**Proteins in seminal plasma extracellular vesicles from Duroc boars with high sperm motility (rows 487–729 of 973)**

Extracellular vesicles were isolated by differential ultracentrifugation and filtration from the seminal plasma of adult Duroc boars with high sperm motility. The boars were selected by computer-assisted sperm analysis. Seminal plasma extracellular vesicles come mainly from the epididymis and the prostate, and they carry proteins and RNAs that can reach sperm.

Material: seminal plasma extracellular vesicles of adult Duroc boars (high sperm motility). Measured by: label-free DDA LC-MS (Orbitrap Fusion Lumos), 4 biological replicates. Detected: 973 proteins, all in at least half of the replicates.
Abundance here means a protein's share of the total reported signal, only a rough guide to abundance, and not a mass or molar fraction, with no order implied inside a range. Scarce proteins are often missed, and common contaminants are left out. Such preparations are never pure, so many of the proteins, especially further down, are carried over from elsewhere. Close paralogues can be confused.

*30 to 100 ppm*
• A0A287ACS9 – Guanine nucleotide-binding protein subunit gamma
• A0A287AKL9 – WAP four-disulfide core domain protein 15B
• A0A287BIH2 – Uncharacterized protein
• ACSBG2 – Uncharacterized protein [F1SBT8]
• ACTN4 – Actinin alpha 4 [A0A287AA30]
• ADAM29 – ADAM metallopeptidase domain 29 [F1RJ17]
• ARL15 – ADP ribosylation factor like GTPase 15 [F1SLQ2]
• ASRGL1 – Asparaginase like 1 [F1RPW8]
• B2ZGN2 – Cysteine-rich secretory protein 2
• BCAS1 – Breast carcinoma amplified sequence 1 [A0A287BI58]
• Capn2 – Calpain 2 [A6YNL5]
• CAST – Calpastatin [F6PU32]
• CLDN7 – Claudin [C3VPJ4]
• DHRS11 – Uncharacterized protein [F1S1B9]
• DMT1 – Divalent metal ion transporter 1 [B2ZDZ3]
• EMB – Embigin [I3L5I2]
• EPN1 – Epsin 1 [A0A286ZY48]
• fbp1 – Fructose-1,6-bisphosphatase [O77657]
• GALK1 – Galactokinase 1 [F1RVY7]
• GNA14 – G protein subunit alpha 14 [A4L2Z4]
• GPX5 – Epididymal secretory glutathione peroxidase [O18994]
• GSTO1 – Glutathione S-transferase omega-1 [Q9N1F5]
• HDDC2 – HD domain containing 2 [F1S2V3]
• IDH1 – Isocitrate dehydrogenase [I3LDC7]
• ISCA2 – Iron-sulfur cluster assembly 2 [F1S3F3]
• MAPRE1 – Uncharacterized protein [A0A286ZPA2]
• PAK2 – Non-specific serine/threonine protein kinase [F1SQW0]
• PCBD1 – Pterin-4 alpha-carbinolamine dehydratase 1 [F1SUB1]
• PCMT1 – Protein-L-isoaspartate O-methyltransferase [J9JIK8]
• PLCB4 – 1-phosphatidylinositol 4,5-bisphosphate phosphodiesterase [A0A287BD89]
• PODXL – Uncharacterized protein [F1SNF3]
• PROS1 – Protein S [A0A287A6Q0]
• Q27HS3 – Vascular smooth muscle alpha-actin
• Q29286 – Prothymosin alpha
• QDPR – Dihydropteridine reductase [Q8MJ30]
• RAB21 – RAB21, member RAS oncogene family [A0A287A4W6]
• RAB5C – Uncharacterized protein [A0A287BN36]
• RNASE12 – Ribonuclease A family member 12 (inactive) [F1S8I0]
• RPE – Ribulose-phosphate 3-epimerase [A0A286ZQY9]
• SDF4 – Stromal cell derived factor 4 [A0A287ACL1]
• SH3GL1 – SH3 domain containing GRB2 like 1, endophilin A2 [F1S7L8]
• SLA-2 – MHC class I antigen [A0A0A7BZS1]
• SLC3A2 – Solute carrier family 3 member 2 [B2D2K7]
• SND1 – Staphylococcal nuclease domain-containing protein [F1SML4]
• SNX18 – Sorting nexin 18 [A0A286ZLS9]
• SPINK2 – Uncharacterized protein [A0A287BEN1]
• SUMO3 – Small ubiquitin-related modifier [A0A287AD21]
• TACSTD2 – Tumor associated calcium signal transducer 2 [F1S7A4]
• TES – Testin [Q2QLE3]
• VCP – Transitional endoplasmic reticulum ATPase [A0A286ZUM8]
• WIPF2 – WAS/WASL interacting protein family member 2 [F1RXC5]

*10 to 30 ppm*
• A0A286ZL91 – Uncharacterized protein
• A0A286ZRQ7 – Uncharacterized protein
• A0A286ZTC9 – Uncharacterized protein
• A0A287BJS1 – Uncharacterized protein
• AAMDC – Uncharacterized protein [A0A286ZXA4]
• AARS – Alanine--tRNA ligase [F1S431]
• ABCB5 – ATP binding cassette subfamily B member 5 [F1SC09]
• ACAT2 – Acetyl-CoA acetyltransferase 2 [A0A287AV07]
• ACLY – ATP-citrate synthase [F1S0N2]
• ACP1 – Low molecular weight phosphotyrosine protein phosphatase [F1S9H9]
• ADAM9 – ADAM metallopeptidase domain 9 [F1RZL4]
• ADSS2 – Adenylosuccinate synthetase isozyme 2 [A4Z6H1]
• AIDA – Axin interactor, dorsalization associated [F1S9H0]
• AKR7A2 – Uncharacterized protein [F1SUP1]
• ALDH3B1 – Aldehyde dehydrogenase [I6L6E1]
• ALDOC – Fructose-bisphosphate aldolase [A0A287B8Z2]
• ANXA8 – Annexin [F1SEN1]
• APEH – Acylamino-acid-releasing enzyme [I3LFX8]
• APOA1BP – NAD(P)H-hydrate epimerase [F1RP34]
• ARF4 – ADP-ribosylation factor 4 [Q56P20]
• ARPC5L – Actin-related protein 2/3 complex subunit 5 [B5APV1]
• ATP1B3 – Sodium/potassium-transporting ATPase subunit beta [A0A287AR12]
• ATP2B4 – Calcium-transporting ATPase [M3TYK5]
• ATP6V1E1 – ATPase H+ transporting V1 subunit E1 [A0A287AIQ8]
• ATP6V1G1 – V-type proton ATPase subunit G [A0A287AKZ9]
• BAIAP2L1 – BAI1 associated protein 2 like 1 [F1RFK7]
• BANF1 – Uncharacterized protein [F1RU33]
• BPNT1 – 3'(2'), 5'-bisphosphate nucleotidase 1 [F1S9K3]
• BST2 – Uncharacterized protein [A0A287A9J8]
• C12orf75 – Chromosome 12 open reading frame 75 [A0A287APY4]
• C4orf19 – Chromosome 4 open reading frame 19 [F1S4L8]
• CALM2 – Calmodulin 2 [F2Z5G3]
• CAP1 – Adenylyl cyclase-associated protein [F1SMC0]
• CAPZA1 – F-actin-capping protein subunit alpha-1 [A0PFK5]
• CASP3 – Caspase-3 [A0A287AZZ1]
• CCT4 – T-complex protein 1 subunit delta [F1SQN1]
• CCT7 – T-complex protein 1 subunit eta [D0G0C9]
• CD44 – CD44 molecule (Indian blood group) [F1SGT4]
• CD47 – Leukocyte surface antigen CD47 [A0A287BNV5]
• CD5L – Uncharacterized protein [A0A287AE58]
• CDV3 – CDV3 homolog [I3LUE6]
• CHMP4A – Charged multivesicular body protein 4A [A0A286ZN07]
• CNDP2 – Carnosine dipeptidase 2 [F1SNL7]
• CNP – 2',3'-cyclic-nucleotide 3'-phosphodiesterase [A0A287BD93]
• CPNE1 – Copine I [B8XSK0]
• CRYM – Crystallin mu [F1RPC8]
• CSNK1G3 – Casein kinase 1 gamma 3 [F1RKN8]
• CSRP1 – Cysteine and glycine rich protein 1 [I3LL97]
• CTNNA1 – Catenin alpha 1 [F1RGJ2]
• CTSC – Cathepsin C [F1STR1]
• CUL3 – Cullin 3 [A0A287A2J9]
• CZIB – Chromosome 1 open reading frame 123 [F1S765]
• DBI – Acyl-CoA-binding protein [P12026]
• DCK – Deoxycytidine kinase [A0A287AEC1]
• DENR – Density-regulated protein [F1REW9]
• DNAJA1 – DnaJ heat shock protein family (Hsp40) member A1 [F1SE73]
• DNAJA4 – Uncharacterized protein [A0A287AI67]
• E3 – Epididymal secretory protein E3 [Q8MI70]
• EIF4H – Uncharacterized protein [I3LRD5]
• ENSA – Alpha-endosulfine [P68211]
• F1SNW5 – Peptidase S1 domain-containing protein
• F1SQ14 – Uncharacterized protein
• FAM129B – Family with sequence similarity 129 member B [A0A287BEJ3]
• FAM177A1 – Family with sequence similarity 177 member A1 [A0A287AWY8]
• FAM49B – Uncharacterized protein [A0A287BLQ0]
• FAM71A – Family with sequence similarity 71 member A [F1S2W0]
• FDPS – Farnesyl diphosphate synthase [D0G6X4]
• FERMT1 – Fermitin family member 1 [F1SBL4]
• FKBP1A – Peptidylprolyl isomerase [Q2VTP6]
• FKBP3 – Peptidylprolyl isomerase [I3LR51]
• FOLR2 – Folate receptor beta [A0A287BJS7]
• FURIN – Furin, paired basic amino acid cleaving enzyme [F1RMJ1]
• GALNT6 – Polypeptide N-acetylgalactosaminyltransferase [A0A287A7J0]
• GANAB – Neutral alpha-glucosidase AB [A0A287B478]
• GDPD2 – Glycerophosphodiester phosphodiesterase domain containing 2 [F1RTL2]
• GFPT1 – Glutamine--fructose-6-phosphate transaminase 1 [F1SPM6]
• GK – Uncharacterized protein [K7GRB9]
• GK5 – Glycerol kinase 5 [A0A287BJX4]
• GLG1 – Golgi glycoprotein 1 [I3LPL7]
• GLIPR1L1 – GLIPR1 like 1 [A0A287BCV9]
• GNG10 – Guanine nucleotide-binding protein subunit gamma [A0A287A462]
• GNPDA1 – Glucosamine-6-phosphate isomerase [A0A287AHC2]
• GPD1L – Glycerol-3-phosphate dehydrogenase [I3LLU0]
• GPX4 – Phospholipid hydroperoxide glutathione peroxidase [P36968]
• GRN – Uncharacterized protein [F1RQZ0]
• GSR – Glutathione reductase [F1RX66]
• GSS – Glutathione synthetase [F1S4X9]
• HEXA – Beta-hexosaminidase [A0A287A7V3]
• HIP1 – Huntingtin interacting protein 1 [F1RKC0]
• HK1 – Uncharacterized protein [A0A287A1G6]
• HOPX – Homeodomain-only protein [A0A287B0F0]
• HSPA4L – Heat shock protein family A (Hsp70) member 4 like [A0A287AGN3]
• HSPA5 – Endoplasmic reticulum chaperone BiP [A0A287BIL8]
• IAH1 – Isoamyl acetate hydrolyzing esterase 1 (putative) [F1SA96]
• IQGAP2 – Ras GTPase-activating-like protein IQGAP2 [K9J6M1]
• ITGB1BP1 – Integrin subunit beta 1 binding protein 1 [A0A286ZTB8]
• JPT2 – HN1-like protein [I7KJP5]
• KLC2 – Kinesin light chain 2 [F1RU40]
• KRT7 – Keratin 7 [A0A287AG48]
• LAMP1 – Uncharacterized protein [F1RN44]
• LHFPL2 – LHFPL tetraspan subfamily member 2 [F1S2F5]
• LMTK2 – Lemur tyrosine kinase 2 [A0A287BC41]
• LOC100515176 – tryptase [F1SHY5]
• LOC100521998 – MHC class I-like antigen recognition-like domain-containing protein [F1S7V3]
• LOC100525409 – Uncharacterized protein [A0A287BFM1]
• LOC100738684 – Malignant T-cell-amplified sequence [A0A286ZJU5]
• LOC102158372 – LRRC37A/B like protein 1 C-terminal domain-containing protein [F1RRQ6]
• LOC110255172 – Uncharacterized protein [F1SSB1]
• LPP – LIM domain containing preferred translocation partner in lipoma [F1SFH7]
• LYN – Tyrosine-protein kinase [F1RT53]
• MAN2C1 – Mannosidase alpha class 2C member 1 [A0A287AZU8]
• MAPK1 – Mitogen-activated protein kinase [A0A286ZPF5]
• MARCKS – Myristoylated alanine rich protein kinase C substrate [A0A287BRL8]
• MAT2beta – Methionine adenosyltransferase 2 subunit beta [B7SU41]
• MMP-2 – Gelatinase A [Q95JA4]
• MTHFR – Methylenetetrahydrofolate reductase [K9IVF1]
• MTPN – Myotrophin [K9IVW4]
• NPEPPS – Aminopeptidase [F1RWJ6]
• NSF – N-ethylmaleimide sensitive factor, vesicle fusing ATPase [A0A287AYL9]
• NT5E – 5'-nucleotidase ecto [K7GSR6]
• NUDT5 – Nudix hydrolase 5 [F1RUP7]
• NUTF2 – Uncharacterized protein [F1S2K3]
• OSBP – Oxysterol-binding protein [F1RMJ9]
• P00999 – Seminal plasma acrosin inhibitor A1
• PCTP – Uncharacterized protein [F1RSE1]
• PDAP1 – PDGFA associated protein 1 [A0A287BQ14]
• PDCD10 – Programmed cell death 10 [B6VAQ1]
• PDLIM5 – PDZ and LIM domain 5 [A0A287A1G4]
• PEPD – Peptidase D [F1RNW4]
• PFDN2 – Prefoldin subunit 2 [F1S192]
• PFDN4 – Prefoldin subunit 4 [A5GHK3]
• PGD – 6-phosphogluconate dehydrogenase, decarboxylating [F1RIF8]
• PGK2 – Phosphoglycerate kinase [X4ZFQ2]
• PGLS – 6-phosphogluconolactonase [F1S956]
• PGP – Phosphoglycolate phosphatase [A0A287BHL2]
• PHACTR4 – Phosphatase and actin regulator [I3LRQ5]
• PLBD2 – Phospholipase B-like [F1RKC7]
• PLEKHF2 – Pleckstrin homology and FYVE domain containing 2 [A0A287ASA9]
• PMM2 – Phosphomannomutase [F1RKY8]
• PNPO – Pyridoxamine 5'-phosphate oxidase [A0A287BB89]
• PPIL1 – Peptidyl-prolyl cis-trans isomerase [A0A287AFF5]
• PPM1B – Uncharacterized protein [F1S5K0]
• PPP1R16A – Uncharacterized protein [A0A286ZUK9]
• PPP1R2 – Uncharacterized protein [A0A287AX77]
• PPP2R1A – Serine/threonine-protein phosphatase 2A 65 kDa regulatory subunit A alpha isoform [A0A287BB72]
• PRKAR1A – cAMP-dependent protein kinase type I-alpha regulatory subunit [A0A287AKY1]
• PROM1 – Prominin 1 [F1S5C8]
• PSAT1 – Phosphoserine aminotransferase [F1SIJ9]
• PSMA6 – Proteasome endopeptidase complex [B6VAQ2]
• PSMD9 – Uncharacterized protein [A0A286ZLP7]
• PTTG1IP – PTTG1 interacting protein [A0A287ATT9]
• Q000H9 – Glutathione S-transferase mu 2
• QSOX1 – Sulfhydryl oxidase [F1S682]
• RAB10 – Uncharacterized protein [F2Z5F2]
• RAB11FIP4 – RAB11 family interacting protein 4 [A0A287ALE5]
• RAB2B – RAB2B, member RAS oncogene family [F1S8J6]
• RAB5A – Ras-related protein Rab-5A [Q06AU6]
• RAB8B – RAB8B, member RAS oncogene family [F1S091]
• RABIF – RAB interacting factor [F1S4M9]
• RAC3 – Rac family small GTPase 3 [A0A287ATV4]
• REPS1 – RALBP1 associated Eps domain containing 1 [F1S6Z2]
• RIT1 – GTP-binding protein Rit1 [I3LBP8]
• RP2 – Protein XRP2 [I3L855]
• RRAS – RAS related [F1RHW4]
• S100A14 – Uncharacterized protein [F1SFV3]
• S100A16 – Protein S100 [F2Z5M4]
• SCRN2 – Secernin 2 [F1RWI8]
• SEPTIN3 – Septin 3 [F1SJQ2]
• SERPINB1 – Leukocyte elastase inhibitor [F2Z5B1]
• SGTA – Small glutamine rich tetratricopeptide repeat containing alpha [F1S8G6]
• SH3BGRL – SH3 domain-binding glutamic acid-rich-like protein [F1S1R4]
• SMAD1 – Mothers against decapentaplegic homolog [A0A287B855]
• SMS – Uncharacterized protein [K7GLP9]
• SNF8 – Vacuolar-sorting protein SNF8 [I3L6X7]
• SOD3 – Superoxide dismutase [I3LUD1]
• STAMBP – STAM binding protein [F1SLF9]
• STRADA – STE20-related kinase adaptor alpha [A0A287B232]
• SVIP – Small VCP interacting protein [A0A287B4F7]
• TBC1D10B – Uncharacterized protein [F1RG61]
• TCEA3 – Transcription elongation factor A3 [A0A286ZMS7]
• TCN2 – Transcobalamin 2 [F1RPE4]
• TMEM100 – Transmembrane protein 100 [F1RSE2]
• TMEM190 – Transmembrane protein 190 [A0A287B7U4]
• TTC38 – Tetratricopeptide repeat domain 38 [A0A287AH70]
• TXN – Thioredoxin [P82460]
• UBA5 – Ubiquitin like modifier activating enzyme 5 [F1SNT0]
• UBE2D3 – Uncharacterized protein [A0A288CFV1]
• VBP1 – Prefoldin subunit 3 [K7GNY9]
• XDH – Xanthine dehydrogenase [F1S3Y7]
• YWHAG – Tyrosine 3-monooxygenase/tryptophan 5-monooxygenase activation protein gamma [F2Z4Z1]
• ZFAND2B – Zinc finger AN1-type containing 2B [A0A287AUX5]
• ZPBP – Zona pellucida-binding protein 1 [F1SF28]